Title: GPRASP3 G protein-coupled receptor associated sorting protein 3, Homo sapiens [Q6PI77]

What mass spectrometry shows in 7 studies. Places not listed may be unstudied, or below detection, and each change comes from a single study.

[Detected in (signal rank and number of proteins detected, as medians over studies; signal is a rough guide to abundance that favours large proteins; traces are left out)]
germinal vesicle oocytes	rank 1500 of 6000 (1 study)
2-cell embryo	rank 2700 of 6100 (1 study)
induced pluripotent stem cells	rank 5200 of 8700 (2 studies, 4000 to 6400)
embryonic stem cells	rank 5900 of 8900 (1 study)

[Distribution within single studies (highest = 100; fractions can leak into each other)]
SK-N-AS cells 100, Jurkat cells 62, HEK293T cells 36, CAL-33 cells 30

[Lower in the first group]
embryoid body differentiation vs undifferentiated stem cells [embryoid bodies differentiated from human HS980 embryonic stem cells vs human HS980 embryonic stem cells]: 2.3× (n=3)
day 17 of differentiation vs day 0 [human induced pluripotent stem cells differentiated into keratinocytes in culture]: quantified only in Day 0 (n=5)
day 3 of neuronal differentiation vs undifferentiated iPSCs [human KOLF2.1J iPSCs differentiated into neurons in culture]: 3.6× (n=5)
day 7 of neuronal differentiation vs undifferentiated iPSCs [human KOLF2.1J iPSCs differentiated into neurons in culture]: 4.1× (n=5)
day 10 of neuronal differentiation vs undifferentiated iPSCs [human KOLF2.1J iPSCs differentiated into neurons in culture]: 3.5× (n=5)
day 14 of neuronal differentiation vs undifferentiated iPSCs [human KOLF2.1J iPSCs differentiated into neurons in culture]: 3.4× (n=5)